# N-acetyltransferase domain-containing protein (BT_4494) in Bacteroides thetaiotaomicron

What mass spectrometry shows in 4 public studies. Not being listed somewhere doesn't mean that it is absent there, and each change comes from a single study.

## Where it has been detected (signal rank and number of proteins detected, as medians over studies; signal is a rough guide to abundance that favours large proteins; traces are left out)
  cultured cells (Bacteroides thetaiotaomicron with Agathobacter rectalis): rank 490 of 2000 (1 study)
  cultured cells: rank 680 of 1900 (4 studies, 420 to 1300)

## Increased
  Bacteroides thetaiotaomicron VPI-5482 cultures in minimal medium; egg-white protein vs glucose as sole carbon source: 3.2× (n=3)
  Bacteroides thetaiotaomicron VPI-5482 cultures in minimal medium; mucin vs glucose as sole carbon source: 3.4× (n=3)
  Bacteroides thetaiotaomicron VPI-5482 cultures in minimal medium; soy protein vs glucose as sole carbon source: 3.3× (n=3)
  whole cells of Bacteroides thetaiotaomicron VPI-5482; BT1221 (G6PDH) deletion vs wild type: 1.8× (n=6)
  whole cells of Bacteroides thetaiotaomicron VPI-5482; rokA (glucokinase) deletion vs wild type: 2.1× (n=5)

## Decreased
  whole cells of Bacteroides thetaiotaomicron VPI-5482; ppGpp0 in rokA deletion vs rokA deletion alone: 2.3× (n=5)